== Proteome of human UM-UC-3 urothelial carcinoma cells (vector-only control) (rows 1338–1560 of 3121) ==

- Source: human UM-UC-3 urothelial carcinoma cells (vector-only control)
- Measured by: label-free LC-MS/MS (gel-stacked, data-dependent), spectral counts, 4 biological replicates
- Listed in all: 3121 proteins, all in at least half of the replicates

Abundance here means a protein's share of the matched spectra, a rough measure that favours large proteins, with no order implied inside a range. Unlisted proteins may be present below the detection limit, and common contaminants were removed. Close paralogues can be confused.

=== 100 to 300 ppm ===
{"Gene name": "AARSD1", "Description": "Alanyl-tRNA editing protein Aarsd1"}
{"Gene name": "ABCD3", "Description": "ATP-binding cassette sub-family D member 3"}
{"Gene name": "ABHD12", "Description": "Lysophosphatidylserine lipase ABHD12"}
{"Gene name": "ACADSB", "Description": "Short/branched chain specific acyl-CoA dehydrogenase, mitochondrial"}
{"Gene name": "ACTL6A", "Description": "Actin-like protein 6A"}
{"Gene name": "ADD1", "Description": "Alpha-adducin"}
{"Gene name": "ADRM1", "Description": "Proteasomal ubiquitin receptor ADRM1"}
{"Gene name": "AFG2B", "Description": "ATPase family gene 2 protein homolog B"}
{"Gene name": "AGFG1", "Description": "Arf-GAP domain and FG repeat-containing protein 1"}
{"Gene name": "AHSA1", "Description": "Activator of 90 kDa heat shock protein ATPase homolog 1"}
{"Gene name": "ANAPC1", "Description": "Anaphase-promoting complex subunit 1"}
{"Gene name": "ANLN", "Description": "Anillin"}
{"Gene name": "ANP32B", "Description": "Acidic leucine-rich nuclear phosphoprotein 32 family member B"}
{"Gene name": "AP3D1", "Description": "AP-3 complex subunit delta-1"}
{"Gene name": "AP3M1", "Description": "AP-3 complex subunit mu-1"}
{"Gene name": "APPL1", "Description": "DCC-interacting protein 13-alpha"}
{"Gene name": "ATAD2", "Description": "ATPase family AAA domain-containing protein 2"}
{"Gene name": "ATG3", "Description": "Ubiquitin-like-conjugating enzyme ATG3"}
{"Gene name": "ATP6V1C1", "Description": "V-type proton ATPase subunit C 1"}
{"Gene name": "BCAT2", "Description": "Branched-chain-amino-acid aminotransferase, mitochondrial"}
{"Gene name": "BZW2", "Description": "eIF5-mimic protein 1"}
{"Gene name": "C11orf54", "Description": "Ester hydrolase C11orf54"}
{"Gene name": "CALD1", "Description": "Caldesmon"}
{"Gene name": "CAMK2G", "Description": "Calcium/calmodulin-dependent protein kinase type II subunit gamma"}
{"Gene name": "CAST", "Description": "Calpastatin"}
{"Gene name": "CBL", "Description": "E3 ubiquitin-protein ligase CBL"}
{"Gene name": "CBX1", "Description": "Chromobox protein homolog 1"}
{"Gene name": "CDC37", "Description": "Hsp90 co-chaperone Cdc37"}
{"Gene name": "CDK5RAP3", "Description": "CDK5 regulatory subunit-associated protein 3"}
{"Gene name": "CEBPZ", "Description": "CCAAT/enhancer-binding protein zeta"}
{"Gene name": "CIAO1", "Description": "Probable cytosolic iron-sulfur protein assembly protein CIAO1"}
{"Gene name": "CLPB", "Description": "Mitochondrial disaggregase"}
{"Gene name": "CNPY2", "Description": "Protein canopy homolog 2"}
{"Gene name": "COMMD3", "Description": "COMM domain-containing protein 3"}
{"Gene name": "COPS7B", "Description": "COP9 signalosome complex subunit 7b"}
{"Gene name": "COPS8", "Description": "COP9 signalosome complex subunit 8"}
{"Gene name": "COX5A", "Description": "Cytochrome c oxidase subunit 5A, mitochondrial"}
{"Gene name": "CPVL", "Description": "Probable serine carboxypeptidase CPVL"}
{"Gene name": "CRKL", "Description": "Crk-like protein"}
{"Gene name": "CSRP1", "Description": "Cysteine and glycine-rich protein 1"}
{"Gene name": "CTBP1", "Description": "C-terminal-binding protein 1"}
{"Gene name": "CTNNB1", "Description": "Catenin beta-1"}
{"Gene name": "CTR9", "Description": "RNA polymerase-associated protein CTR9 homolog"}
{"Gene name": "CUTA", "Description": "Protein CutA"}
{"Gene name": "CYB5R3", "Description": "NADH-cytochrome b5 reductase 3"}
{"Gene name": "DCTN4", "Description": "Dynactin subunit 4"}
{"Gene name": "DCUN1D1", "Description": "DCN1-like protein 1"}
{"Gene name": "DDX39A", "Description": "ATP-dependent RNA helicase DDX39A"}
{"Gene name": "DDX50", "Description": "ATP-dependent RNA helicase DDX50"}
{"Gene name": "DECR1", "Description": "2,4-dienoyl-CoA reductase [(3E)-enoyl-CoA-producing], mitochondrial"}
{"Gene name": "DEK", "Description": "Protein DEK"}
{"Gene name": "DKC1", "Description": "H/ACA ribonucleoprotein complex subunit DKC1"}
{"Gene name": "DNAJA3", "Description": "DnaJ homolog subfamily A member 3, mitochondrial"}
{"Gene name": "DNAJC11", "Description": "DnaJ homolog subfamily C member 11"}
{"Gene name": "DNAJC8", "Description": "DnaJ homolog subfamily C member 8"}
{"Gene name": "DPM1", "Description": "Dolichol-phosphate mannosyltransferase subunit 1"}
{"Gene name": "DPYSL3", "Description": "Dihydropyrimidinase-related protein 3"}
{"Gene name": "DUS3L", "Description": "tRNA-dihydrouridine(47) synthase [NAD(P)(+)]-like"}
{"Gene name": "DUSP3", "Description": "Dual specificity protein phosphatase 3"}
{"Gene name": "DYNC1LI2", "Description": "Cytoplasmic dynein 1 light intermediate chain 2"}
{"Gene name": "EARS2", "Description": "Nondiscriminating glutamyl-tRNA synthetase EARS2, mitochondrial"}
{"Gene name": "ECD", "Description": "Protein ecdysoneless homolog"}
{"Gene name": "ECH1", "Description": "Delta(3,5)-Delta(2,4)-dienoyl-CoA isomerase, mitochondrial"}
{"Gene name": "ECI1", "Description": "Enoyl-CoA delta isomerase 1, mitochondrial"}
{"Gene name": "EFL1", "Description": "Elongation factor-like GTPase 1"}
{"Gene name": "EIF2B3", "Description": "Translation initiation factor eIF2B subunit gamma"}
{"Gene name": "EIF4A2", "Description": "Eukaryotic initiation factor 4A-II"}
{"Gene name": "ELMO2", "Description": "Engulfment and cell motility protein 2"}
{"Gene name": "ELOB", "Description": "Elongin-B"}
{"Gene name": "EMC2", "Description": "ER membrane protein complex subunit 2"}
{"Gene name": "EMD", "Description": "Emerin"}
{"Gene name": "ENG", "Description": "Endoglin"}
{"Gene name": "ERAP1", "Description": "Endoplasmic reticulum aminopeptidase 1"}
{"Gene name": "ESF1", "Description": "ESF1 homolog"}
{"Gene name": "EWSR1", "Description": "RNA-binding protein EWS"}
{"Gene name": "EXOSC3", "Description": "Exosome complex component RRP40"}
{"Gene name": "FKBP2", "Description": "Peptidyl-prolyl cis-trans isomerase FKBP2"}
{"Gene name": "FKBP8", "Description": "Peptidyl-prolyl cis-trans isomerase FKBP8"}
{"Gene name": "FTO", "Description": "Alpha-ketoglutarate-dependent dioxygenase FTO"}
{"Gene name": "GATAD2A", "Description": "Transcriptional repressor p66-alpha"}
{"Gene name": "GFUS", "Description": "GDP-L-fucose synthase"}
{"Gene name": "GIGYF2", "Description": "GRB10-interacting GYF protein 2"}
{"Gene name": "GIPC1", "Description": "PDZ domain-containing protein GIPC1"}
{"Gene name": "GLOD4", "Description": "Glyoxalase domain-containing protein 4"}
{"Gene name": "GRPEL1", "Description": "GrpE protein homolog 1, mitochondrial"}
{"Gene name": "GTF2F1", "Description": "General transcription factor IIF subunit 1"}
{"Gene name": "GYG1", "Description": "Glycogenin-1"}
{"Gene name": "HDGF", "Description": "Hepatoma-derived growth factor"}
{"Gene name": "HDHD2", "Description": "Haloacid dehalogenase-like hydrolase domain-containing protein 2"}
{"Gene name": "HIGD1A", "Description": "HIG1 domain family member 1A, mitochondrial"}
{"Gene name": "HINT2", "Description": "Adenosine 5'-monophosphoramidase HINT2"}
{"Gene name": "HMOX2", "Description": "Heme oxygenase 2"}
{"Gene name": "HNRNPLL", "Description": "Heterogeneous nuclear ribonucleoprotein L-like"}
{"Gene name": "HSDL1", "Description": "Inactive hydroxysteroid dehydrogenase-like protein 1"}
{"Gene name": "IDH3A", "Description": "Isocitrate dehydrogenase [NAD] subunit alpha, mitochondrial"}
{"Gene name": "IKBIP", "Description": "Inhibitor of nuclear factor kappa-B kinase-interacting protein"}
{"Gene name": "ILK", "Description": "Scaffold protein ILK"}
{"Gene name": "ITGB5", "Description": "Integrin beta-5"}
{"Gene name": "KHDRBS1", "Description": "KH domain-containing, RNA-binding, signal transduction-associated protein 1"}
{"Gene name": "KIF2C", "Description": "Kinesin-like protein KIF2C"}
{"Gene name": "KIF4A", "Description": "Chromosome-associated kinesin KIF4A"}
{"Gene name": "KNTC1", "Description": "Kinetochore-associated protein 1"}
{"Gene name": "L2HGDH", "Description": "L-2-hydroxyglutarate dehydrogenase, mitochondrial"}
{"Gene name": "LAMP1", "Description": "Lysosome-associated membrane glycoprotein 1"}
{"Gene name": "LPCAT1", "Description": "Lysophosphatidylcholine acyltransferase 1"}
{"Gene name": "LRWD1", "Description": "Leucine-rich repeat and WD repeat-containing protein 1"}
{"Gene name": "LSM12", "Description": "Protein LSM12"}
{"Gene name": "LSM7", "Description": "U6 snRNA-associated Sm-like protein LSm7"}
{"Gene name": "MAGEA10", "Description": "Melanoma-associated antigen 10"}
{"Gene name": "ME1", "Description": "NADP-dependent malic enzyme"}
{"Gene name": "MEMO1", "Description": "Protein MEMO1"}
{"Gene name": "MME", "Description": "Neprilysin"}
{"Gene name": "MOGS", "Description": "Mannosyl-oligosaccharide glucosidase"}
{"Gene name": "MPST", "Description": "3-mercaptopyruvate sulfurtransferase"}
{"Gene name": "MRPL28", "Description": "Large ribosomal subunit protein bL28m"}
{"Gene name": "MRPL44", "Description": "Large ribosomal subunit protein mL44"}
{"Gene name": "MRPS18B", "Description": "Small ribosomal subunit protein mS40"}
{"Gene name": "MTA1", "Description": "Metastasis-associated protein MTA1"}
{"Gene name": "MYO1B", "Description": "Unconventional myosin-Ib"}
{"Gene name": "NAXE", "Description": "NAD(P)H-hydrate epimerase"}
{"Gene name": "NBN", "Description": "Nibrin"}
{"Gene name": "NCDN", "Description": "Neurochondrin"}
{"Gene name": "NDUFA13", "Description": "NADH dehydrogenase [ubiquinone] 1 alpha subcomplex subunit 13"}
{"Gene name": "NDUFV1", "Description": "NADH dehydrogenase [ubiquinone] flavoprotein 1, mitochondrial"}
{"Gene name": "NF1", "Description": "Neurofibromin"}
{"Gene name": "NIBAN1", "Description": "Protein Niban 1"}
{"Gene name": "NOC4L", "Description": "Nucleolar complex protein 4 homolog"}
{"Gene name": "NOP2", "Description": "28S rRNA (cytosine(4447)-C(5))-methyltransferase"}
{"Gene name": "NPM3", "Description": "Nucleoplasmin-3"}
{"Gene name": "NT5C2", "Description": "Cytosolic purine 5'-nucleotidase"}
{"Gene name": "NT5DC1", "Description": "5'-nucleotidase domain-containing protein 1"}
{"Gene name": "NUCB1", "Description": "Nucleobindin-1"}
{"Gene name": "NUFIP2", "Description": "FMR1-interacting protein NUFIP2"}
{"Gene name": "NUP107", "Description": "Nuclear pore complex protein Nup107"}
{"Gene name": "NUP210", "Description": "Nuclear pore membrane glycoprotein 210"}
{"Gene name": "NUP35", "Description": "Nucleoporin NUP35"}
{"Gene name": "NUP43", "Description": "Nucleoporin Nup43"}
{"Gene name": "NUP88", "Description": "Nuclear pore complex protein Nup88"}
{"Gene name": "OGA", "Description": "Protein O-GlcNAcase"}
{"Gene name": "OGFR", "Description": "Opioid growth factor receptor"}
{"Gene name": "P3H1", "Description": "Prolyl 3-hydroxylase 1"}
{"Gene name": "P4HA2", "Description": "Prolyl 4-hydroxylase subunit alpha-2"}
{"Gene name": "PAF1", "Description": "RNA polymerase II-associated factor 1 homolog"}
{"Gene name": "PAPOLA", "Description": "Poly(A) polymerase alpha"}
{"Gene name": "PARP4", "Description": "Protein mono-ADP-ribosyltransferase PARP4"}
{"Gene name": "PCBD1", "Description": "Pterin-4-alpha-carbinolamine dehydratase"}
{"Gene name": "PCM1", "Description": "Pericentriolar material 1 protein"}
{"Gene name": "PCYT1A", "Description": "Choline-phosphate cytidylyltransferase A"}
{"Gene name": "PDCD6", "Description": "Programmed cell death protein 6"}
{"Gene name": "PDCL3", "Description": "Phosducin-like protein 3"}
{"Gene name": "PDE12", "Description": "2',5'-phosphodiesterase 12"}
{"Gene name": "PIK3R4", "Description": "Phosphoinositide 3-kinase regulatory subunit 4"}
{"Gene name": "PITRM1", "Description": "Presequence protease, mitochondrial"}
{"Gene name": "PLRG1", "Description": "Pleiotropic regulator 1"}
{"Gene name": "PPIH", "Description": "Peptidyl-prolyl cis-trans isomerase H"}
{"Gene name": "PRIM1", "Description": "DNA primase small subunit"}
{"Gene name": "PRIM2", "Description": "DNA primase large subunit"}
{"Gene name": "PSMD10", "Description": "26S proteasome non-ATPase regulatory subunit 10"}
{"Gene name": "PSMD14", "Description": "26S proteasome non-ATPase regulatory subunit 14"}
{"Gene name": "PSMG1", "Description": "Proteasome assembly chaperone 1"}
{"Gene name": "PTK2", "Description": "Focal adhesion kinase 1"}
{"Gene name": "PUS7", "Description": "Pseudouridylate synthase 7 homolog"}
{"Gene name": "QDPR", "Description": "Dihydropteridine reductase"}
{"Gene name": "RAC1", "Description": "Ras-related C3 botulinum toxin substrate 1"}
{"Gene name": "RAD23A", "Description": "UV excision repair protein RAD23 homolog A"}
{"Gene name": "RBBP9", "Description": "Serine hydrolase RBBP9"}
{"Gene name": "RBM15", "Description": "RNA-binding protein 15"}
{"Gene name": "RBM4", "Description": "RNA-binding protein 4"}
{"Gene name": "RCN1", "Description": "Reticulocalbin-1"}
{"Gene name": "RELA", "Description": "Transcription factor p65"}
{"Gene name": "REPS1", "Description": "RalBP1-associated Eps domain-containing protein 1"}
{"Gene name": "RER1", "Description": "Protein RER1"}
{"Gene name": "RIOX1", "Description": "Ribosomal oxygenase 1"}
{"Gene name": "RO60", "Description": "RNA-binding protein RO60"}
{"Gene name": "RPIA", "Description": "Ribose-5-phosphate isomerase"}
{"Gene name": "RPL24", "Description": "Large ribosomal subunit protein eL24"}
{"Gene name": "RPS25", "Description": "Small ribosomal subunit protein eS25"}
{"Gene name": "RPS29", "Description": "Small ribosomal subunit protein uS14"}
{"Gene name": "RRP9", "Description": "U3 small nucleolar RNA-interacting protein 2"}
{"Gene name": "SAAL1", "Description": "Protein SAAL1"}
{"Gene name": "SAR1A", "Description": "Small COPII coat GTPase SAR1A"}
{"Gene name": "SARNP", "Description": "SAP domain-containing ribonucleoprotein"}
{"Gene name": "SCP2", "Description": "Sterol carrier protein 2"}
{"Gene name": "SEC24B", "Description": "Protein transport protein Sec24B"}
{"Gene name": "SEC61A1", "Description": "Protein transport protein Sec61 subunit alpha isoform 1"}
{"Gene name": "SF3B4", "Description": "Splicing factor 3B subunit 4"}
{"Gene name": "SH3GLB1", "Description": "Endophilin-B1"}
{"Gene name": "SIGMAR1", "Description": "Sigma non-opioid intracellular receptor 1"}
{"Gene name": "SLC25A22", "Description": "Mitochondrial glutamate carrier 1"}
{"Gene name": "SMCHD1", "Description": "Structural maintenance of chromosomes flexible hinge domain-containing protein 1"}
{"Gene name": "SNRPD3", "Description": "Small nuclear ribonucleoprotein Sm D3"}
{"Gene name": "SOAT1", "Description": "Sterol O-acyltransferase 1"}
{"Gene name": "SPR", "Description": "Sepiapterin reductase"}
{"Gene name": "SRSF10", "Description": "Serine/arginine-rich splicing factor 10"}
{"Gene name": "SSR1", "Description": "Translocon-associated protein subunit alpha"}
{"Gene name": "SSR4", "Description": "Translocon-associated protein subunit delta"}
{"Gene name": "STAG1", "Description": "Cohesin subunit SA-1"}
{"Gene name": "STAT6", "Description": "Signal transducer and activator of transcription 6"}
{"Gene name": "SUB1", "Description": "Activated RNA polymerase II transcriptional coactivator p15"}
{"Gene name": "SUGP2", "Description": "SURP and G-patch domain-containing protein 2"}
{"Gene name": "SUPV3L1", "Description": "ATP-dependent RNA helicase SUPV3L1, mitochondrial"}
{"Gene name": "SYNPO", "Description": "Synaptopodin"}
{"Gene name": "TBC1D15", "Description": "TBC1 domain family member 15"}
{"Gene name": "TK1", "Description": "Thymidine kinase, cytosolic"}
{"Gene name": "TM9SF2", "Description": "Transmembrane 9 superfamily member 2"}
{"Gene name": "TRMT10C", "Description": "tRNA methyltransferase 10 homolog C"}
{"Gene name": "TRMT112", "Description": "Multifunctional methyltransferase subunit TRM112-like protein"}
{"Gene name": "TSFM", "Description": "Elongation factor Ts, mitochondrial"}
{"Gene name": "TSG101", "Description": "Tumor susceptibility gene 101 protein"}
{"Gene name": "TUBG1", "Description": "Tubulin gamma-1 chain"}
{"Gene name": "UBE2L3", "Description": "Ubiquitin-conjugating enzyme E2 L3"}
{"Gene name": "UNC45A", "Description": "Protein unc-45 homolog A"}
{"Gene name": "USO1", "Description": "General vesicular transport factor p115"}
{"Gene name": "USP48", "Description": "Ubiquitin carboxyl-terminal hydrolase 48"}
{"Gene name": "USP9X", "Description": "Ubiquitin carboxyl-terminal hydrolase 9X"}
{"Gene name": "UTP18", "Description": "U3 small nucleolar RNA-associated protein 18 homolog"}
{"Gene name": "UTP6", "Description": "U3 small nucleolar RNA-associated protein 6 homolog"}
{"Gene name": "VAMP7", "Description": "Vesicle-associated membrane protein 7"}
{"Gene name": "VBP1", "Description": "Prefoldin subunit 3"}
{"Gene name": "WDR43", "Description": "WD repeat-containing protein 43"}
{"Gene name": "WNK1", "Description": "Serine/threonine-protein kinase WNK1"}
{"Gene name": "YBX1", "Description": "Y-box-binding protein 1"}
{"Gene name": "ZC3H14", "Description": "Zinc finger CCCH domain-containing protein 14"}